Title: Homo sapiens MED27 (Mediator of RNA polymerase II transcription subunit 27) [Q6P2C8]

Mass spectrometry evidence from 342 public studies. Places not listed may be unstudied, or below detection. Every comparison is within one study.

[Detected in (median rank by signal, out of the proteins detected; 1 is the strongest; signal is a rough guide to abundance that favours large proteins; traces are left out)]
* memory T cells  #1400 of 5500 (1 study)
* KYSE-270 cells  #1900 of 8300 (1 study)
* Ishikawa cells  #1600 of 5400 (2 studies, 200 to 2900)
* SU.86.86 cells  #2000 of 7900 (1 study)
* hESC-derived organoids  #2000 of 7200 (1 study)
* iPSC-derived cardiac cells  #2300 of 6800 (1 study)
* K029A cells  #2300 of 6300 (1 study)
* naive T cells  #2100 of 5400 (1 study)
* Flp-In T-REx 293 cells  #2700 of 8300 (1 study)
* OCI-AML3 cells  #2100 of 5100 (2 studies, 160 to 4100)
* Flp-In 293 cells  #2600 of 7700 (1 study)
* CD4+ CAR-T cells  #2300 of 5100 (1 study)
* Kasumi-1 cells  #2200 of 4500 (1 study)
* trophectoderm-like cells  #3000 of 8600 (1 study)
* TIG-3 cells  #2700 of 6700 (1 study)
* DAOY cells  #2500 of 5900 (2 studies, 2100 to 3000)
* NALM-6 cells  #3100 of 8100 (1 study)
* 1321N1 cells  #3700 of 11000 (1 study)
* A673 cells  #2800 of 6300 (1 study)
* D283 Med cells  #3600 of 9600 (1 study)
* RKO cells  #3100 of 7300 (3 studies, 2800 to 4100)
* EA.hy926 cells  #3200 of 7900 (2 studies, 2500 to 4000)
* neural progenitor cells  #3200 of 7300 (3 studies, 3100 to 4800)
* SUM159PT cells  #3000 of 6000 (2 studies, 2500 to 3500)
* HFFF2 cells (Homo sapiens with Human betaherpesvirus 5)  #3200 of 6800 (1 study)
* HL-60 cells  #2900 of 5600 (2 studies, 2200 to 3600)
* lentoid bodies  #3600 of 8700 (1 study)
* osteosarcoma cells  #3200 of 7100 (1 study)
* Merkel cell carcinoma xenograft tumor (Homo sapiens with Mus musculus)  #4000 of 11000 (1 study)
* HLE-B3 cells  #2700 of 4600 (1 study)
* OECM-1 cells  #3200 of 6700 (1 study)
* neurons  #3000 of 5800 (1 study)
* foreskin fibroblasts  #3800 of 9000 (1 study)
* double-positive cells  #3100 of 5800 (1 study)
* Ramos cells  #3300 of 6700 (2 studies, 2700 to 4000)
* HaCaT cells  #3700 of 8400 (3 studies, 3700 to 5600)
* CD8+ CAR-T cells  #3300 of 6400 (1 study)
* DLD-1 cells  #3900 of 8900 (3 studies, 3500 to 4500)
* VCaP cells  #3300 of 6300 (2 studies, 2800 to 3700)
* SNU-C5 cells (Homo sapiens with Escherichia coli)  #4000 of 9100 (1 study)
* COR-L24 cells  #3900 of 8500 (1 study)
* SK-N-BE(2) cells (Homo sapiens with Human alphaherpesvirus 3)  #3200 of 5600 (1 study)
* TEX cells  #3500 of 6800 (1 study)
* MOLT-4 cells  #3000 of 5000 (1 study)
* WaGa cells (Homo sapiens with Merkel cell polyomavirus)  #2700 of 4200 (1 study)
* HCT116 cells  #3600 of 7200 (13 studies, middle half 3200 to 4100)
* fibroblasts  #3700 of 7500 (2 studies, 3000 to 4300)
* SK-MEL-28 cells  #4500 of 11000 (1 study)
* bone marrow mesenchymal stem cells  #3600 of 7100 (1 study)
* SNU-C5 cells  #3900 of 8000 (1 study)
* giant cell tumor of bone cells  #3600 of 7000 (1 study)
* OVCAR-3 cells  #4000 of 8700 (2 studies, 3200 to 4900)
* T-ALL cells  #3800 of 7500 (1 study)
* LM2 cells  #3700 of 7400 (1 study)
* LS180 cells  #4600 of 11000 (1 study)
* HEK293T cells  #3700 of 7200 (18 studies, middle half 2900 to 4100)
* MFM223 and MDA-MB-231 cells  #3700 of 6900 (1 study)
* lymphoma cell lines  #4200 of 9100 (1 study)
* cultured cancer cells  #4000 of 8300 (1 study)
* PSN1 cells  #4200 of 8900 (1 study)
* embryoid bodies  #4300 of 9500 (1 study)
* EBC-1 cells  #3800 of 7100 (1 study)
* HCT-15 cells  #3300 of 5400 (1 study)
* MDA-MB-231-LM2 cells  #3300 of 5600 (1 study)
* OV81.2 cells  #3800 of 7200 (1 study)
* HT-1080 cells  #4100 of 8200 (3 studies, 3400 to 4100)
* T47D cells  #3400 of 5700 (4 studies, 2200 to 4200)
* HEK293T cells (Homo sapiens with Severe acute respiratory syndrome coronavirus 2)  #3300 of 5200 (1 study)
* LM3 cells  #3300 of 5300 (1 study)
* induced pluripotent stem cells  #4000 of 7900 (12 studies, middle half 3500 to 4300)
* osteoblasts  #3800 of 7100 (1 study)
* TT cells  #4100 of 8100 (1 study)
* embryonic stem cells  #4300 of 9000 (3 studies, 3800 to 5900)
* A375 cells  #3600 of 6200 (8 studies, middle half 2800 to 4100)
* HEK293 cells  #3900 of 7200 (22 studies, middle half 3300 to 4400)
* HFF-1 cells (Homo sapiens with Human betaherpesvirus 5)  #3300 of 5100 (1 study)
* melanoma  #3900 of 7400 (2 studies, 3300 to 4500)
* Jurkat cells  #4000 of 7500 (9 studies, middle half 3400 to 4000)
* H460 cells  #3700 of 6500 (1 study)
* JJN-3 cells  #4200 of 8400 (1 study)
* UM-UC-3 cells  #3300 of 5200 (1 study)
* colorectal cancer organoids  #3700 of 6300 (2 studies, 2900 to 4400)
* SW1463 cells  #4300 of 8600 (1 study)
* MIA PaCa-2 cells  #3800 of 6900 (4 studies, 3300 to 4300)
* 22Rv1 cells  #3700 of 6300 (4 studies, 2400 to 5000)
* HEK293 Flp-In cells  #4300 of 8400 (1 study)
* Huh7 cells (Homo sapiens with MERS coronavirus)  #3900 of 6900 (1 study)
* SW480 cells  #4100 of 7400 (6 studies, 2900 to 5400)
* A431 cells  #4200 of 8000 (2 studies, 4100 to 4300)
* soleus muscle  #3600 of 5800 (1 study)
* MDA-MB-231 cells  #3900 of 6800 (8 studies, middle half 3600 to 4200)
* A549 cells  #4100 of 7500 (9 studies, middle half 4000 to 4800)
* AC16 cells  #3800 of 6500 (2 studies)
* NCI-H929 cells  #4400 of 8500 (1 study)
* HFF-1 cells  #3500 of 5400 (1 study)
* SaOS-2 cells  #3500 of 5400 (2 studies, 2600 to 4300)
* T-REx-293 cells  #4000 of 7100 (2 studies, 3400 to 4600)
* A549-ACE2 cells  #3400 of 5100 (1 study)
* SKOV3-IP1 cells  #3800 of 6300 (1 study)
* leukemic stem/progenitor cells  #4200 of 7800 (1 study)
* HFFF2 cells  #3900 of 6700 (1 study)
* NCI-H1568 cells  #4100 of 7200 (1 study)
* BT-474 cells  #3800 of 6100 (3 studies, 3100 to 5000)
* iPSC-derived neural cells  #4400 of 8300 (1 study)
* SEM cells  #4300 of 8100 (1 study)
* mesangial cells  #4000 of 6800 (1 study)
* GAMG cells  #4000 of 7000 (2 studies, 3800 to 4300)
* HAP1 cells  #4100 of 7200 (7 studies, 2100 to 5700)
* SK-N-BE(2) cells  #3900 of 6600 (2 studies, 3100 to 4700)
* cervical squamous cell carcinoma cells  #3900 of 6300 (1 study)
* 1BR3-hTERT cells  #4200 of 7400 (1 study)
* A549-ACE2 cells (Homo sapiens with Severe acute respiratory syndrome coronavirus 2)  #3500 of 5200 (1 study)
* SK-MEL-147 cells  #4400 of 8000 (1 study)
* U2OS cells  #4300 of 7600 (7 studies, 1600 to 6300)
* Huh7 cells  #4300 of 7600 (7 studies, 3900 to 5100)
* MV4-11 cells  #4500 of 8400 (2 studies, 4100 to 5000)
* CD4+ T cells  #4300 of 7700 (2 studies, 4000 to 4700)
* MCF7 and T47D cells  #4300 of 7400 (1 study)
* Caco-2 cells (Homo sapiens with Severe acute respiratory syndrome coronavirus 2)  #4200 of 7400 (1 study)
* Calu-3 cells  #4300 of 7400 (2 studies, 3900 to 4600)
* NCI-H660 cells  #4800 of 9500 (1 study)
* PANC-1 cells  #4500 of 8200 (2 studies, 3800 to 5200)
* MCF-7 cells  #4400 of 7800 (9 studies, middle half 3700 to 4700)
* A375R cells  #3700 of 5600 (1 study)
* fibroblasts (Homo sapiens with Murine respirovirus)  #4300 of 7300 (1 study)
* THP-1 cells  #4000 of 6400 (3 studies, 3600 to 4200)
* tumor pericytes  #3700 of 5600 (1 study)
* iPSC-derived cardiomyocytes  #4600 of 8600 (2 studies, 3800 to 5400)
* induced neurons  #4400 of 7600 (3 studies, 3600 to 4600)
* OV231 cells  #4200 of 7200 (1 study)
* MM6 cells  #3900 of 5900 (1 study)
* LNCaP AI cells  #4100 of 6700 (1 study)
* iPSC-derived neurons  #4600 of 8200 (2 studies, 4000 to 5100)
* Ewing sarcoma cells  #4300 of 7300 (1 study)
* HMC3 cells  #4500 of 8100 (2 studies, 3900 to 5200)
* LNCaP cells  #4100 of 6600 (3 studies, 3900 to 5200)
* U937 cells  #4300 of 7300 (1 study)
* Caco-2 cells  #4300 of 7100 (2 studies, 4200 to 4400)
* N/TERT-1 keratinocytes  #4200 of 6900 (1 study)
* cultured adipocytes  #3900 of 6000 (1 study)
* fibroblasts (Homo sapiens with human cytomegalovirus)  #4100 of 6600 (1 study)
* Panc 10.05 cells  #3800 of 5500 (1 study)
* BLM cells  #4500 of 7700 (1 study)
* HaCaT cells (Homo sapiens with Human alphaherpesvirus 1)  #3900 of 5800 (1 study)
* SK-BR-3 cells  #3800 of 5600 (1 study)
* KM12 cells  #4200 of 6700 (1 study)
* pancreatic cancer cells  #4300 of 7000 (2 studies)
* BE(2)-C cells  #4400 of 7400 (1 study)
* PC-3 cells  #4500 of 7500 (5 studies, 3700 to 5300)
* MD55A3 cells  #4500 of 7700 (1 study)
* cancer cell lines  #4300 of 6900 (2 studies, 3600 to 5000)
* stem cell-derived cerebral organoids  #3900 of 5600 (1 study)
* MCF10A cells  #4200 of 6500 (2 studies, 3500 to 4800)
* NCI-H2030 cells  #4600 of 7900 (1 study)
* A2780 cells  #4500 of 7600 (2 studies, 4200 to 4900)
* Calu-3 cells (Homo sapiens with Severe acute respiratory syndrome coronavirus 2)  #4500 of 7500 (2 studies, 4400 to 4700)
* RS4;11 cells  #4000 of 5800 (1 study)
* cancer-associated fibroblasts  #4200 of 6400 (1 study)
* valve interstitial cells  #4600 of 7600 (1 study)
* RC-K8 cells  #4600 of 7800 (1 study)
* MEG-01 cells  #4500 of 7300 (2 studies, 4000 to 5000)
* HMy2.C1R cells  #4600 of 7700 (1 study)
* iPSC-derived dopaminergic neurons  #4900 of 8800 (1 study)
* UT-7 cells  #4100 of 5900 (1 study)
* cholangiocytes  #4600 of 7500 (1 study)
* mobilized peripheral blood CD34+ cells  #4800 of 8300 (1 study)
* LS174T cells  #4100 of 6000 (1 study)
* SH-SY5Y cells  #4600 of 7500 (9 studies, middle half 4100 to 4900)
* glioblastoma cells  #5000 of 8700 (2 studies)
* BT-549 cells  #4500 of 7200 (2 studies, 4400 to 4700)
* HFFF-TERT fibroblasts (Homo sapiens with Human betaherpesvirus 5)  #4700 of 7800 (1 study)
* NB1 cells  #4900 of 8300 (2 studies, 4700 to 5100)
* HT-29 cells  #5200 of 9400 (2 studies, 5100 to 5400)
* LPS141 cells  #4900 of 8200 (1 study)
* MEL202 R625G-DEG cells  #4800 of 7900 (1 study)
* retinal pigment epithelium  #4500 of 7100 (1 study)
* 293T cells  #4700 of 7600 (1 study)
* OCI-Ly1 cells  #4800 of 7900 (1 study)
* 293T cells (Homo sapiens with Severe acute respiratory syndrome coronavirus 2)  #4700 of 7600 (1 study)
* Huh7 cells (Homo sapiens with SARS coronavirus)  #4300 of 6500 (1 study)
* HUVEC  #4400 of 6500 (1 study)
* colon cancer cells  #4200 of 6100 (1 study)
* LS1034 cells  #4800 of 7900 (1 study)
* K562 cells  #4600 of 7100 (11 studies, middle half 3900 to 4700)
* cortical organoids  #4200 of 6100 (1 study)
* HepG2 cells  #4900 of 8200 (8 studies, middle half 4400 to 5300)
* Huh7 cells (Homo sapiens with Severe acute respiratory syndrome coronavirus 2)  #4700 of 7600 (1 study)
* glioma stem cells  #5000 of 8500 (2 studies, 3600 to 6500)
* MDA-MB-468 cells  #4500 of 6700 (3 studies, 3600 to 4700)
* AsPC-1 cells  #4500 of 6700 (1 study)
* mesenchymal stem cells  #4700 of 7200 (2 studies, 4200 to 5200)
* kidney tubular epithelial cells  #5400 of 9200 (1 study)
* WM239A cells  #4800 of 7200 (1 study)
* QBI-293 cells  #4700 of 7000 (1 study)
* U-87 MG cells  #5000 of 7900 (2 studies, 4100 to 5800)
* KM12SM cells  #4600 of 6700 (1 study)
* HFFF-TERT fibroblasts (Homo sapiens with human cytomegalovirus)  #4800 of 7300 (1 study)
* cerebral organoids  #5000 of 7700 (2 studies, 4600 to 5300)
* KM12C cells  #4700 of 6800 (1 study)
* SK-MEL-2 cells  #5100 of 8000 (1 study)
* prostate cancer cells  #5600 of 9600 (1 study)
* BT-20 cells  #5100 of 8100 (1 study)
* H441 cells  #5000 of 7700 (2 studies)
* SW620 cells  #4900 of 7300 (2 studies, 4300 to 5500)
* MM.1S cells  #4900 of 7000 (3 studies, 4700 to 5400)
* LP-1 cells  #5300 of 8100 (1 study)
* gastric cancer cell lines  #5100 of 7500 (1 study)
* hTERT RPE-1 cells  #5200 of 7800 (2 studies, 4700 to 5700)
* iPSC-derived neuronal cells  #5100 of 7600 (1 study)
* OPM-2 cells  #5300 of 8100 (1 study)
* ovarian tumor  #5100 of 7300 (1 study)
* iPSC-derived macrophages  #5700 of 9100 (1 study)
* NCI-H1975 cells  #5300 of 7900 (1 study)
* medulloblastoma  #5500 of 8200 (1 study)
* medulloblastoma tumor  #5500 of 8300 (1 study)

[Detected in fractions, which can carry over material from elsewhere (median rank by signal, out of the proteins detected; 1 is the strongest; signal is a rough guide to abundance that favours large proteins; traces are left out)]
* HEK293F cells, nucleus  #1300 of 5100 (1 study)
* naive pluripotent stem cells, chromatin  #1700 of 5600 (1 study)

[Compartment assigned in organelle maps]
* nucleus  U2OS cells, NCI-H1975 cells, NCI-H2009 cells, NCI-H727 cells, Flp-In 293 cells, HEK293 cells, SGBS adipocytes, SGBS preadipocytes, iNeurons, CFBE41o- cells

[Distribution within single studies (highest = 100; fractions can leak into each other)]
* biliary tract cancer cell lines 100, thyroid cancer cells 67, pleura cancer cell lines 60, soft tissue cancer cell lines 59, down to kidney cancer cell lines 41
* A375 cells 100, G-361 cells 83, RPMI-7951 cells 68, SH-4 cells 58, down to SK-MEL-1 cells 49
* KYSE-270 cells 100, SU.86.86 cells 96, COR-L24 cells 34, TT cells 27

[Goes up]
* EBV infection (2 days) vs uninfected, in primary B cells isolated from human peripheral blood and cultured: 1.5x (n=3)
* EBV infection (4 days) vs uninfected, in primary B cells isolated from human peripheral blood and cultured: 1.5x (n=3)
* EBV infection (7 days) vs uninfected, in primary B cells isolated from human peripheral blood and cultured: 1.5x (n=3)
* EBV infection (14 days) vs uninfected, in primary B cells isolated from human peripheral blood and cultured: 1.4x (n=3)
* triple-negative breast tumor vs matched adjacent non-tumor tissue, in surgically resected breast tissue from patients with triple-negative breast cancer: 2.2x (n=9)
* heat shock vs control, in crude chromatin fraction of human HEK293 cells: 2.6x (n=3)
* HA-tagged Orf9b expression vs mock, in TOM70 knockdown cells, in human HEK293 cells grown on galactose medium: quantified only in KD Orf9b (n=4)
* PNPLA3-I148M vs wild-type PNPLA3, in human Hep3B hepatoma cells with endogenous PNPLA3 (HiBiT-tagged): 1.5x (n=8)
* MG132 (from 2 h after infection) vs no MG132, in vaccinia virus infection at 12 h, in human HFFF-TERT fibroblasts: 1.9x (n=3)
* day 6 vs day 0 of neuronal differentiation, in H9 human embryonic stem cells differentiating into induced neurons by NGN2 induction: 1.4x (n=2)
* HSV-1 (MOI 0.1, 5 days) vs mock infection, in human iPSC-derived (KOLF2.1J) neurons differentiated for 21 days: 1.8x (n=3)
* chronic BRAF-inhibitor resistant vs parental, both DMSO-treated, in human K029A melanoma cells: 1.6x (n=3)
* MZ1-resistant vs parental, in human SUM159 breast cancer cells: 1.8x (n=4)

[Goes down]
* 6 Gy irradiation (48 h) vs untreated, in PBRM1 knockout cells, in human 1BR3-hTERT immortalized fibroblasts: 1.4x (n=2)
* NS1 G184R vs NS1 G184 virus (dsRNA-binding mutant, F103/M106 background), in human A549 cells: quantified only in dsRBD mutant FM G184 (n=6)
* cortical organoids (IDMA medium) vs undifferentiated iPSCs, in 10-week cortical organoids differentiated from human induced pluripotent stem cells vs human induced pluripotent stem cells (UCLiOO017-A-1 line): 1.9x (n=3)
* orthochromatic stage vs polychromatophilic stage, in FACS-sorted erythroid cells from in vitro differentiation of human CD34+ hematopoietic stem and progenitor cells: 2.1x (n=4)
* HSV-1 infection 48 h vs 0 h, in human gingival fibroblasts cultured in vitro: 1.7x (n=3)
* BI03058451 (1 µM, 24 h) vs DMSO, in human HEK293 cells: 1.4x (n=3)
* cycloheximide (100 µg/ml, 24 h) vs DMSO, in human HEK293 cells: 1.4x (n=3)
* CC-885 (1 µM, 24 h) vs DMSO, in human HEK293 cells: 1.4x (n=3)
* vaccinia virus 18 h vs 18 h mock, in human HFFF-TERT fibroblasts: 1.3x (n=3)
* MVA infection with cytosine arabinoside (18 h) vs mock-infected, in human HFFF-TERT telomerase-immortalised foreskin fibroblasts: 1.4x (n=2)
* narciclasine (24 h) vs DMSO, in human HMC3 microglial cells: 1.9x (n=3)
* Zika virus infection vs mock, in empty-vector control cells, in human Huh7.5 hepatoma cells transduced with lentivirus: 3.3x (n=4)
* dengue virus 2 infection vs mock, in empty-vector control cells, in human Huh7.5 hepatoma cells transduced with lentivirus: 3.5x (n=5)
* induced hepatocytes vs iPSCs, both control, in induced hepatocytes differentiated from human iPSCs in culture vs human induced pluripotent stem cells: 1.6x (n=5)
* day 60 vs day 5 of maturation, cTnC D65A mutant, in human iPSC-derived cardiomyocytes: 5.1x (n=3)
* day 10 of neuronal differentiation vs undifferentiated iPSCs, in human KOLF2.1J iPSCs differentiated into neurons in culture: 1.6x (n=5)
* day 14 of neuronal differentiation vs undifferentiated iPSCs, in human KOLF2.1J iPSCs differentiated into neurons in culture: 1.9x (n=5)
* day 21 of neuronal differentiation vs undifferentiated iPSCs, in human KOLF2.1J iPSCs differentiated into neurons in culture: 3.1x (n=5)
* day 28 of neuronal differentiation vs undifferentiated iPSCs, in human KOLF2.1J iPSCs differentiated into neurons in culture: 3.5x (n=5)
* day 5 vs day 3 of doxycycline-induced NGN3 differentiation, in human NGN3-inducible iPSC-derived neurons (NGN3m line) differentiated in culture: quantified only in Day 3 (n=3)
* day 21 of differentiation vs day 0 iPSCs, in human Ff-I01 iPSCs differentiated into hepatocyte-like cells in 2D culture: 1.7x (n=3)
* basal-out suspension culture vs Matrigel culture, both in differentiation medium for 6 days, in human jejunal enteroids derived from adult stem cells: 2.5x (n=4)
* A-83-01 vs no inhibitor, both with TGFb, in human LX2 hepatic stellate cells: 1.6x (n=3)
* palbociclib (7 days) vs DMSO, in serum-containing medium, in human MDA-MB-231 breast cancer cells: 1.7x (n=2)
* palbociclib (7 days) vs DMSO, serum-free medium for the last 24 h, in human MDA-MB-231 breast cancer cells: 1.6x (n=3)
* radioresistant vs parental (radiosensitive), in human MDA-MB-231 triple-negative breast cancer cells: 1.6x (n=3)
* radioresistant OE33R vs parental radiosensitive OE33P, in human OE33 oesophageal adenocarcinoma cells: 1.5x (n=4)
* day 59 duct-like organoids vs day 13 pancreatic progenitors, in pancreatic cells differentiated in vitro from human embryonic stem cell line HUES8: 1.5x (n=3)
* day 18 vs day 0 of neuronal induction, 2D culture, in human ReNcell neural stem cells differentiated into neurons: 1.5x (n=2)
* aging vs control, in human WI-38 fibroblast cells: 2x

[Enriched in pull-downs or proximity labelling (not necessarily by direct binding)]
* GFP-RPB1 pull-down vs blocked beads, UV-irradiated wild-type cells, in GFP-Trap pull-downs from human cells expressing GFP-RPB1: quantified only in WT UV (n=4)
* PLK1-3HA pull-down vs control pull-down, in anti-HA pull-downs from human cultured cells arrested in mitosis with nocodazole and treated with BI-2536: 6x (n=6)
* BirA*-GR pull-down vs BirA* alone, both with dexamethasone, in BioID streptavidin pull-downs of BirA*-GR from human Flp-In T-REx 293 cells vs streptavidin pull-downs of BirA* control from human Flp-In T-REx 293 cells: quantified only in GR Dex (n=2)
* BirA*-FTO pull-down vs NLS-BirA*, in streptavidin BioID pull-downs from human HEK293 T-REx Flp-In cells: 2.3x (n=4)
* METTL3-BirA* (C-terminal) pull-down vs BirA* alone, in streptavidin BioID pull-downs from human HEK293 T-REx Flp-In cells: 2.1x (n=4)
* METTL3-BirA* (C-terminal) pull-down vs NLS-BirA*, in streptavidin BioID pull-downs from human HEK293 T-REx Flp-In cells: 2.1x (n=4)
* base-edited endogenous p53-BirA* fusion vs uncut T2A-BirA* cells (no guide RNA), in streptavidin pull-downs from human HCT116 cells: 4.9x (n=3)
* BirA*-LSD1 pull-down vs BirA*-NLS, in streptavidin pull-downs from human HEK293T cells transiently expressing BirA* fusion proteins: quantified only in LSD1 bait (n=3)
* HDAC1-BirA* pull-down vs BirA*-NLS, in streptavidin pull-downs from human HEK293T cells transiently expressing BirA* fusion proteins: quantified only in HDAC1 bait (n=3)
* BioID-Myc-EYA4 pull-down vs BioID-Myc alone, in streptavidin pull-downs of biotinylated proteins from human HEK293T cells expressing BioID-Myc constructs: 4.1x (n=4)
* CXXC1 pull-down vs IgG control, in anti-IgG, anti-CXXC1 and anti-SETD1 immunoprecipitations from human multiple myeloma cells: quantified only in CXXC1 IP (n=4)
* TurboID-TRIM52 pull-down vs TurboID-EGFP pull-down, both with epoxomicin, in streptavidin pull-downs of biotinylated proteins from human RKO cells expressing TurboID-TRIM52 vs streptavidin pull-downs of biotinylated proteins from human RKO cells expressing TurboID-EGFP: 2.8x (n=3)
* anti-CDK8 pull-down vs control IgG, in immunoprecipitates from human TEX cells: quantified only in CDK8 DMSO (n=3)
* HA-RPB3 pull-down vs untagged control pull-down, in anti-HA pull-downs of the chromatin fraction from human U2OS SPT6-AID cells: quantified only in HA-RPB3 control (n=3)

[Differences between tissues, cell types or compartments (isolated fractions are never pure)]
* nucleus vs cytosol, resting cells, in Homo sapiens CD4+ T cells: 3.5x higher (n=3)
* nuclear fraction vs cytoplasmic fraction, in Homo sapiens HEK293F cells: 6.4x higher (n=4)
* PC3 vs 22RV1 cells, both vehicle controls in full medium, in Homo sapiens: 2x lower (n=2)

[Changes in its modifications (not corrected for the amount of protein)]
* K145 acetylation (Q6P2C8): MS-275 (3 µM, 24 h) vs untreated, in human HAP1 cells: 1.8x higher (n=3)
* K145 acetylation (Q6P2C8): HDAC2 knockout with catalytically inactive HDAC2 vs wild type, in human HAP1 cells: 2x higher (n=3)